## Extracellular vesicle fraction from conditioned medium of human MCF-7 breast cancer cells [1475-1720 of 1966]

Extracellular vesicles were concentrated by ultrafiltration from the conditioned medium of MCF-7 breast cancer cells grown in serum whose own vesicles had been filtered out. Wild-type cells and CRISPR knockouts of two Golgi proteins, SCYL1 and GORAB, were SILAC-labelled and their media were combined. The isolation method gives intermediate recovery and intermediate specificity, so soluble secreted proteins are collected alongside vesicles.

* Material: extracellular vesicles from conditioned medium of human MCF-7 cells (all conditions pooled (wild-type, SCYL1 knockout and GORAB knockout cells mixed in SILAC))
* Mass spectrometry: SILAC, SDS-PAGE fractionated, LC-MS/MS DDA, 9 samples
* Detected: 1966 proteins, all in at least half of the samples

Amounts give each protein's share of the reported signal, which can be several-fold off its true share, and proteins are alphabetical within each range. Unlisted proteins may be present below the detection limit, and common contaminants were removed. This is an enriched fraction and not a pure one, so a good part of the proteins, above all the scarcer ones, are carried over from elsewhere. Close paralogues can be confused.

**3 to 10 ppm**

| Gene | Accession | Protein name | Annotated in |
| --- | --- | --- | --- |
| ABAT | P80404 | 4-aminobutyrate aminotransferase, mitochondrial | mitochondrion |
| ABCE1 | P61221 | ATP-binding cassette sub-family E member 1 | cytoplasm and mitochondrion |
| ABI1 | Q8IZP0 | Abl interactor 1 | cytoplasm and nucleus |
| ABR | Q12979 | Active breakpoint cluster region-related protein | cell projection and dendritic spine |
| ACE | P12821 | Angiotensin-converting enzyme | cell membrane and cytoplasm |
| ADAM15 | Q13444 | Disintegrin and metalloproteinase domain-containing protein 15 | endomembrane system and cell junction |
| ADAM17 | P78536 | Disintegrin and metalloproteinase domain-containing protein 17 | cell membrane |
| AFDN | P55196 | Afadin | cell junction and adherens junction |
| AHCYL1/AHCYL2 | O43865 | S-adenosylhomocysteine hydrolase-like protein 1 | endoplasmic reticulum and cytoplasm |
| AIP | O00170 | AH receptor-interacting protein | cytoplasm |
| AKAP9 | Q99996 | A-kinase anchor protein 9 | Golgi and cytoplasm |
| AKT1 | P31749 | RAC-alpha serine/threonine-protein kinase | cytoplasm and nucleus |
| ANKHD1 | Q8IWZ3 | Ankyrin repeat and KH domain-containing protein 1 | cytoplasm |
| ANKRD50 | Q9ULJ7 | Ankyrin repeat domain-containing protein 50 | endosome |
| AOC3/AOC2 | Q16853 | Amine oxidase [copper-containing] 3 | cell membrane |
| ARF4 | P18085 | ADP-ribosylation factor 4 | Golgi and membrane |
| ARL8B | Q9NVJ2 | ADP-ribosylation factor-like protein 8B | late endosome membrane and lysosome |
| ASL | P04424 | Argininosuccinate lyase |  |
| ATG3 | Q9NT62 | Ubiquitin-like-conjugating enzyme ATG3 | cytoplasm |
| ATP2B4 | P23634 | Plasma membrane calcium-transporting ATPase 4 | cell membrane and cell projection |
| B3GNT2 | Q9NY97 | N-acetyllactosaminide beta-1,3-N-acetylglucosaminyltransferase 2 | Golgi |
| BABAM2 | Q9NXR7 | BRISC and BRCA1-A complex member 2 | cytoplasm and nucleus |
| BOD1L1 | Q8NFC6 | Biorientation of chromosomes in cell division protein 1-like 1 | chromosome |
| BOP1 | Q14137 | Ribosome biogenesis protein BOP1 | nucleus and nucleolus |
| BRCC3 | P46736 | Lys-63-specific deubiquitinase BRCC36 | nucleus and cytoplasm |
| CA8 | P35219 | Carbonic anhydrase-related protein |  |
| CAMK2D/CAMK2A | Q13557 | Calcium/calmodulin-dependent protein kinase type II subunit delta | cell membrane and sarcolemma |
| CAPN2 | P17655 | Calpain-2 catalytic subunit | cytoplasm and cell membrane |
| CARM1 | Q86X55 | Histone-arginine methyltransferase CARM1 | nucleus and cytoplasm |
| CBR3 | O75828 | Carbonyl reductase [NADPH] 3 | cytoplasm |
| CBX1 | P83916 | Chromobox protein homolog 1 | nucleus |
| CD82 | P27701 | CD82 antigen | cell membrane and cytoplasmic vesicle |
| CDH13 | P55290 | Cadherin-13 | cell membrane and cytoplasm |
| CGN | Q9P2M7 | Cingulin | cell junction and tight junction |
| CHERP | Q8IWX8 | Calcium homeostasis endoplasmic reticulum protein | cytoplasm and perinuclear region |
| CHMP3 | Q9Y3E7 | Charged multivesicular body protein 3 | cytoplasm and cytosol |
| CHORDC1 | Q9UHD1 | Cysteine and histidine-rich domain-containing protein 1 |  |
| CIAO1 | O76071 | Probable cytosolic iron-sulfur protein assembly protein CIAO1 | cytoplasm |
| CLIC3 | O95833 | Chloride intracellular channel protein 3 | nucleus and membrane |
| CLTA | P09496 | Clathrin light chain A | cytoplasmic vesicle membrane and membrane |
| CMBL | Q96DG6 | Carboxymethylenebutenolidase homolog | cytoplasm and cytosol |
| CMPK1 | P30085 | UMP-CMP kinase | nucleus and cytoplasm |
| COG1 | Q8WTW3 | Conserved oligomeric Golgi complex subunit 1 | Golgi |
| COL2A1 | P02458 | Collagen alpha-1(II) chain | secreted and extracellular space |
| COL5A2 | P05997 | Collagen alpha-2(V) chain | secreted and extracellular space |
| CPPED1 | Q9BRF8 | Serine/threonine-protein phosphatase CPPED1 | cytoplasm |
| CPSF2 | Q9P2I0 | Cleavage and polyadenylation specificity factor subunit 2 | nucleus |
| CPSF6 | Q16630 | Cleavage and polyadenylation specificity factor subunit 6 | nucleus and nucleoplasm |
| CRABP2 | P29373 | Cellular retinoic acid-binding protein 2 | cytoplasm and endoplasmic reticulum |
| CREBBP | Q92793 | CREB-binding protein | cytoplasm and nucleus |
| CRYL1 | Q9Y2S2 | Lambda-crystallin homolog | cytoplasm |
| CSTF1 | Q05048 | Cleavage stimulation factor subunit 1 | nucleus |
| CTSH | P09668 | Pro-cathepsin H | lysosome |
| CTTN | Q14247 | Src substrate cortactin | cytoplasm and cytoskeleton |
| CUL4B | Q13620 | Cullin-4B | cytoplasm and nucleus |
| CYB5A | P00167 | Cytochrome b5 | endoplasmic reticulum and microsome membrane |
| DDT/DDTL | P30046 | D-dopachrome decarboxylase | cytoplasm |
| DDX39A | O00148 | ATP-dependent RNA helicase DDX39A | nucleus and cytoplasm |
| DDX3X/DDX3Y | O00571 | ATP-dependent RNA helicase DDX3X | cell membrane and nucleus |
| DERA | Q9Y315 | Deoxyribose-phosphate aldolase | cytoplasm and cytoplasmic granule |
| DIABLO | Q9NR28 | Diablo IAP-binding mitochondrial protein | mitochondrion and cytoplasm |
| DNAAF5 | Q86Y56 | Dynein axonemal assembly factor 5 | cytoplasm and dynein axonemal particle |
| DNAJC9 | Q8WXX5 | DnaJ homolog subfamily C member 9 | nucleus and cytoplasm |
| DNPH1 | O43598 | 5-hydroxymethyl-dUMP N-hydrolase | cytoplasm and nucleus |
| DOCK6 | Q96HP0 | Dedicator of cytokinesis protein 6 | cytoplasm and perinuclear region |
| DPYSL5 | Q9BPU6 | Dihydropyrimidinase-related protein 5 | cytoplasm |
| EIF2B5 | Q13144 | Translation initiation factor eIF2B subunit epsilon | cytoplasm and cytosol |
| EIF3G | O75821 | Eukaryotic translation initiation factor 3 subunit G | cytoplasm and nucleus |
| EIF4G2 | P78344 | Eukaryotic translation initiation factor 4 gamma 2 |  |
| ELAVL1 | Q15717 | ELAV-like protein 1 | cytoplasm and nucleus |
| EML3 | Q32P44 | Echinoderm microtubule-associated protein-like 3 | cytoplasm and cytoskeleton |
| ENPP2 | Q13822 | Autotaxin | secreted |
| EPS15 | P42566 | Epidermal growth factor receptor substrate 15 | cytoplasm and cell membrane |
| ERVMER34-1 | Q9H9K5 | Endogenous retroviral envelope protein HEMO | cell membrane and secreted |
| EXOC4 | Q96A65 | Exocyst complex component 4 | midbody and midbody ring |
| EXOSC7 | Q15024 | Exosome complex component RRP42 | nucleus and nucleolus |
| EXT1 | Q16394 | Exostosin-1 | Golgi and endoplasmic reticulum |
| FARP1 | Q9Y4F1 | FERM, ARHGEF and pleckstrin domain-containing protein 1 | cell membrane and synapse |
| FARSA | Q9Y285 | Phenylalanine--tRNA ligase alpha subunit | cytoplasm |
| FMOD | Q06828 | Fibromodulin | secreted and extracellular space |
| FRAS1 | Q86XX4 | Extracellular matrix organizing protein FRAS1 | cell membrane |
| FSCN1 | Q16658 | Fascin | cytoplasm and cytosol |
| FYCO1 | Q9BQS8 | FYVE and coiled-coil domain-containing protein 1 | cytoplasmic vesicle and autophagosome |
| G3BP2 | Q9UN86 | Ras GTPase-activating protein-binding protein 2 | cytoplasm and stress granule |
| GALC | P54803 | Galactocerebrosidase | lysosome |
| GALK2 | Q01415 | N-acetylgalactosamine kinase |  |
| GCLM | P48507 | Glutamate--cysteine ligase regulatory subunit |  |
| GCNT1 | Q02742 | Beta-1,3-galactosyl-O-glycosyl-glycoprotein beta-1,6-N-acetylglucosaminyltransferase | Golgi |
| GMPPB | Q9Y5P6 | Mannose-1-phosphate guanylyltransferase catalytic subunit beta | cytoplasm |
| GNAI2 | P04899 | Guanine nucleotide-binding protein G(i) subunit alpha-2 | cytoplasm and cytoskeleton |
| GOLPH3 | Q9H4A6 | Golgi phosphoprotein 3 | Golgi and mitochondrion |
| GORASP2 | Q9H8Y8 | Golgi reassembly-stacking protein 2 | Golgi and endoplasmic reticulum |
| GRPEL1 | Q9HAV7 | GrpE protein homolog 1, mitochondrial | mitochondrion |
| GTF3C4 | Q9UKN8 | General transcription factor 3C polypeptide 4 | nucleus |
| H1-0 | P07305 | Histone H1.0 | nucleus and chromosome |
| H2AC6/H2AC25/H2AC4 | Q93077 | Histone H2A type 1-C | nucleus and chromosome |
| HEATR5A | Q86XA9 | HEAT repeat-containing protein 5A |  |
| HEATR5B | Q9P2D3 | HEAT repeat-containing protein 5B | cytoplasm and perinuclear region |
| HMGB3 | O15347 | High mobility group protein B3 | nucleus and chromosome |
| HRAS | P01112 | GTPase HRas | cell membrane and Golgi |
| HS6ST2 | Q96MM7 | Heparan-sulfate 6-O-sulfotransferase 2 | membrane |
| HSP90AB4P | Q58FF6 | Putative heat shock protein HSP 90-beta 4 | cytoplasm |
| HTRA1 | Q92743 | Serine protease HTRA1 | cell membrane and secreted |
| INHBB | P09529 | Inhibin beta B chain | secreted |
| IPO11 | Q9UI26 | Importin-11 | cytoplasm and nucleus |
| IST1 | P53990 | IST1 homolog | cytoplasmic vesicle and cytoplasm |
| ITGA6 | P23229 | Integrin alpha-6 | cell membrane |
| KHDRBS1 | Q07666 | KH domain-containing, RNA-binding, signal transduction-associated protein 1 | nucleus and cytoplasm |
| KIAA1549 | Q9HCM3 | UPF0606 protein KIAA1549 | membrane and cell projection |
| KIF21A | Q7Z4S6 | Kinesin-like protein KIF21A | cytoplasm and cytoskeleton |
| KPNA1 | P52294 | Importin subunit alpha-5 | cytoplasm and nucleus |
| KPNA3 | O00505 | Importin subunit alpha-4 | cytoplasm and nucleus |
| LAMP1 | P11279 | Lysosome-associated membrane glycoprotein 1 | lysosome and endosome membrane |
| LHPP | Q9H008 | Phospholysine phosphohistidine inorganic pyrophosphate phosphatase | cytoplasm and nucleus |
| LIG1 | P18858 | DNA ligase 1 | nucleus |
| LRATD2 | Q96KN1 | Protein LRATD2 |  |
| LRIG1 | Q96JA1 | Leucine-rich repeats and immunoglobulin-like domains protein 1 | cell membrane |
| LSM4 | Q9Y4Z0 | U6 snRNA-associated Sm-like protein LSm4 | nucleus |
| MACROH2A1 | O75367 | Core histone macro-H2A.1 | nucleus and chromosome |
| MAN1A2 | O60476 | Mannosyl-oligosaccharide 1,2-alpha-mannosidase IB | Golgi |
| MAP2K1 | Q02750 | Dual specificity mitogen-activated protein kinase kinase 1 | cytoplasm and cytoskeleton |
| MAPK14 | Q16539 | Mitogen-activated protein kinase 14 | cytoplasm and nucleus |
| MCTS1 | Q9ULC4 | Malignant T-cell-amplified sequence 1 | cytoplasm |
| MED12 | Q93074 | Mediator of RNA polymerase II transcription subunit 12 | nucleus |
| METAP2 | P50579 | Methionine aminopeptidase 2 | cytoplasm |
| MROH1 | Q8NDA8 | Maestro heat-like repeat-containing protein family member 1 | lysosome |
| NADSYN1 | Q6IA69 | Glutamine-dependent NAD(+) synthetase |  |
| NAGA | P17050 | Alpha-N-acetylgalactosaminidase | lysosome |
| NCAM1 | P13591 | Neural cell adhesion molecule 1 | cell membrane and secreted |
| NCAPG | Q9BPX3 | Condensin complex subunit 3 | nucleus and cytoplasm |
| NHLRC2 | Q8NBF2 | NHL repeat-containing protein 2 | cytoplasm and cytosol |
| NOTCH1 | P46531 | Neurogenic locus notch homolog protein 1 | cell membrane and late endosome membrane |
| NPTN | Q9Y639 | Neuroplastin | cell membrane and postsynaptic density |
| NSF | P46459 | Vesicle-fusing ATPase | cytoplasm |
| NUDT21 | O43809 | Cleavage and polyadenylation specificity factor subunit 5 | nucleus and cytoplasm |
| OGN | P20774 | Mimecan | secreted and extracellular space |
| OLFM1 | Q99784 | Noelin | secreted and synapse |
| PABPN1 | Q86U42 | Polyadenylate-binding protein 2 | nucleus and cytoplasm |
| PAFAH1B2 | P68402 | Platelet-activating factor acetylhydrolase IB subunit alpha2 | cytoplasm |
| PAK2 | Q13177 | Serine/threonine-protein kinase PAK 2 | cytoplasm and nucleus |
| PARD6B | Q9BYG5 | Partitioning defective 6 homolog beta | cytoplasm and cell membrane |
| PCDHB13 | Q9Y5F0 | Protocadherin beta-13 | cell membrane |
| PCDHB2 | Q9Y5E7 | Protocadherin beta-2 | cell membrane |
| PCSK6 | P29122 | Proprotein convertase subtilisin/kexin type 6 | secreted and endoplasmic reticulum |
| PCYT1A/PCYT1B | P49585 | Choline-phosphate cytidylyltransferase A | cytoplasm and cytosol |
| PFKM | P08237 | ATP-dependent 6-phosphofructokinase, muscle type | cytoplasm |
| PIR | O00625 | Pirin | nucleus and cytoplasm |
| PKN1 | Q16512 | Serine/threonine-protein kinase N1 | cytoplasm and nucleus |
| PKP3 | Q9Y446 | Plakophilin-3 | nucleus and cell junction |
| PLCG2 | P16885 | 1-phosphatidylinositol 4,5-bisphosphate phosphodiesterase gamma-2 | membrane raft |
| PLXNA3 | P51805 | Plexin-A3 | cell membrane |
| PLXNB1 | O43157 | Plexin-B1 | cell membrane and secreted |
| POLA1 | P09884 | DNA polymerase alpha catalytic subunit | nucleus and cytoplasm |
| POLR2B | P30876 | DNA-directed RNA polymerase II subunit RPB2 | nucleus |
| POLR3A | O14802 | DNA-directed RNA polymerase III subunit RPC1 | nucleus and cytoplasm |
| POTEJ | P0CG39 | POTE ankyrin domain family member J |  |
| PPAT | Q06203 | Amidophosphoribosyltransferase |  |
| PPFIA1 | Q13136 | Liprin-alpha-1 | cytoplasm and cell cortex |
| PPIC | P45877 | Peptidyl-prolyl cis-trans isomerase C | cytoplasm |
| PPP1R12A | O14974 | Protein phosphatase 1 regulatory subunit 12A | cytoplasm and cytoskeleton |
| PPP4C | P60510 | Serine/threonine-protein phosphatase 4 catalytic subunit | cytoplasm and nucleus |
| PPP4R1 | Q8TF05 | Serine/threonine-protein phosphatase 4 regulatory subunit 1 |  |
| PPP4R3A | Q6IN85 | Serine/threonine-protein phosphatase 4 regulatory subunit 3A | cytoplasm and cytoskeleton |
| PPP5C | P53041 | Serine/threonine-protein phosphatase 5 | nucleus and cytoplasm |
| PRKAG1 | P54619 | 5'-AMP-activated protein kinase subunit gamma-1 |  |
| PRKAR1A | P10644 | cAMP-dependent protein kinase type I-alpha regulatory subunit | cell membrane |
| PRKAR2A | P13861 | cAMP-dependent protein kinase type II-alpha regulatory subunit | cytoplasm and cell membrane |
| PROS1 | P07225 | Vitamin K-dependent protein S | secreted |
| PRPF4 | O43172 | U4/U6 small nuclear ribonucleoprotein Prp4 | nucleus |
| PSPC1 | Q8WXF1 | Paraspeckle component 1 | nucleus and nucleolus |
| PTPN1 | P18031 | Tyrosine-protein phosphatase non-receptor type 1 | endoplasmic reticulum |
| PTPRU | Q92729 | Receptor-type tyrosine-protein phosphatase U | cell junction and cell membrane |
| PURB | Q96QR8 | Transcriptional regulator protein Pur-beta | nucleus |
| PUS1 | Q9Y606 | Pseudouridylate synthase 1 homolog | mitochondrion and nucleus |
| PUS7 | Q96PZ0 | Pseudouridylate synthase 7 homolog | nucleus |
| RAB27B | O00194 | Ras-related protein Rab-27B | membrane and late endosome |
| RAB3D | O95716 | Ras-related protein Rab-3D | cell membrane |
| RAB5B | P61020 | Ras-related protein Rab-5B | cell membrane and early endosome membrane |
| RABGGTA | Q92696 | Geranylgeranyl transferase type-2 subunit alpha |  |
| RAD23A | P54725 | UV excision repair protein RAD23 homolog A | nucleus |
| RALGAPB | Q86X10 | Ral GTPase-activating protein subunit beta |  |
| RALY | Q9UKM9 | RNA-binding protein Raly | nucleus |
| RASA1 | P20936 | Ras GTPase-activating protein 1 | cytoplasm |
| RBM25 | P49756 | RNA-binding protein 25 | nucleus and cytoplasm |
| RCN2 | Q14257 | Reticulocalbin-2 | endoplasmic reticulum |
| RCN3 | Q96D15 | Reticulocalbin-3 | endoplasmic reticulum |
| RECQL | P46063 | ATP-dependent DNA helicase Q1 | nucleus |
| RNASE4 | P34096 | Ribonuclease 4 | secreted |
| RNF20 | Q5VTR2 | E3 ubiquitin-protein ligase BRE1A | nucleus |
| RPS28 | P62857 | Small ribosomal subunit protein eS28 | cytoplasm and cytosol |
| RSL1D1 | O76021 | Ribosomal L1 domain-containing protein 1 | nucleus and nucleolus |
| SCAMP3 | O14828 | Secretory carrier-associated membrane protein 3 | membrane |
| SEMA5A | Q13591 | Semaphorin-5A | membrane |
| SERINC1 | Q9NRX5 | Serine incorporator 1 | endoplasmic reticulum |
| SERINC3 | Q13530 | Serine incorporator 3 | cell membrane and Golgi |
| SERPINB1 | P30740 | Leukocyte elastase inhibitor | secreted and cytoplasm |
| SERPINI1 | Q99574 | Neuroserpin | secreted and cytoplasmic vesicle |
| SETD7 | Q8WTS6 | Histone-lysine N-methyltransferase SETD7 | nucleus and chromosome |
| SH3GLB2 | Q9NR46 | Endophilin-B2 | cytoplasm |
| SHMT2 | P34897 | Serine hydroxymethyltransferase, mitochondrial | mitochondrion and cytoplasm |
| SHPK | Q9UHJ6 | Sedoheptulokinase | cytoplasm |
| SLC22A5 | O76082 | Organic cation/carnitine transporter 2 | cell membrane and apical cell membrane |
| SLC31A1 | O15431 | High affinity copper uptake protein 1 | cell membrane and early endosome membrane |
| SMARCC1 | Q92922 | SWI/SNF complex subunit SMARCC1 | nucleus and cytoplasm |
| SMPDL3A | Q92484 | Cyclic GMP-AMP phosphodiesterase SMPDL3A | secreted |
| SRGAP2 | O75044 | SLIT-ROBO Rho GTPase-activating protein 2 | cell membrane and cell projection |
| SRP72 | O76094 | Signal recognition particle subunit SRP72 | cytoplasm and endoplasmic reticulum |
| SRP9 | P49458 | Signal recognition particle 9 kDa protein | cytoplasm |
| SRRM2 | Q9UQ35 | Serine/arginine repetitive matrix protein 2 | nucleus |
| SRSF11 | Q05519 | Serine/arginine-rich splicing factor 11 | nucleus |
| STAG2 | Q8N3U4 | Cohesin subunit SA-2 | nucleus and chromosome |
| STAT3 | P40763 | Signal transducer and activator of transcription 3 | cytoplasm and nucleus |
| STK26/STK24 | Q9P289 | Serine/threonine-protein kinase 26 | cytoplasm and Golgi |
| STRN3 | Q13033 | Striatin-3 | cytoplasm and membrane |
| STXBP2 | Q15833 | Syntaxin-binding protein 2 |  |
| TAGLN2 | P37802 | Transgelin-2 |  |
| TANC2 | Q9HCD6 | Protein TANC2 | cell projection and dendritic spine |
| TFF1 | P04155 | Trefoil factor 1 | secreted |
| THUMPD1 | Q9NXG2 | THUMP domain-containing protein 1 |  |
| TIAM1 | Q13009 | Rho guanine nucleotide exchange factor TIAM1 | cell junction and cell membrane |
| TIMP2 | P16035 | Metalloproteinase inhibitor 2 | secreted |
| TLN2 | Q9Y4G6 | Talin-2 | cytoplasm and cell junction |
| TMED10 | P49755 | Transmembrane emp24 domain-containing protein 10 | endoplasmic reticulum and Golgi |
| TOM1 | O60784 | Target of Myb1 membrane trafficking protein | cytoplasm and endosome membrane |
| TPD52L2 | O43399 | Tumor protein D54 |  |
| TRAP1 | Q12931 | Heat shock protein 75 kDa, mitochondrial | mitochondrion |
| TRRAP | Q9Y4A5 | Transformation/transcription domain-associated protein | nucleus |
| TUBB2B/TUBB2A | Q9BVA1 | Tubulin beta-2B chain | cytoplasm and cytoskeleton |
| TXN | P10599 | Thioredoxin | nucleus and cytoplasm |
| U2AF2 | P26368 | Splicing factor U2AF 65 kDa subunit | nucleus |
| UBA3 | Q8TBC4 | NEDD8-activating enzyme E1 catalytic subunit |  |
| UBE3A | Q05086 | Ubiquitin-protein ligase E3A | cytoplasm and nucleus |
| UBQLN1/UBQLN2 | Q9UMX0 | Ubiquilin-1 | cytoplasm and nucleus |
| UBR3 | Q6ZT12 | E3 ubiquitin-protein ligase UBR3 | membrane |
| UBXN1 | Q04323 | UBX domain-containing protein 1 | cytoplasm |
| UFL1 | O94874 | E3 UFM1-protein ligase 1 | endoplasmic reticulum and cytoplasm |
| VPS13A | Q96RL7 | Intermembrane lipid transfer protein VPS13A | mitochondrion and endoplasmic reticulum |
| VPS13C | Q709C8 | Intermembrane lipid transfer protein VPS13C | mitochondrion and lipid droplet |
| VPS45 | Q9NRW7 | Vacuolar protein sorting-associated protein 45 | Golgi and endosome membrane |
| VPS4B | O75351 | Vacuolar protein sorting-associated protein 4B | late endosome membrane |
| WDR12 | Q9GZL7 | Ribosome biogenesis protein WDR12 | nucleus and nucleolus |
| WNK1 | Q9H4A3 | Serine/threonine-protein kinase WNK1 | cytoplasm and nucleus |
| XRN1 | Q8IZH2 | 5'-3' exoribonuclease 1 | cytoplasm |
| XYLT1 | Q86Y38 | Xylosyltransferase 1 | Golgi and secreted |
| ZG16B | Q96DA0 | Pancreatic adenocarcinoma up-regulated factor | secreted and cytoplasm |
| ZPR1 | O75312 | Zinc finger protein ZPR1 | nucleus and nucleolus |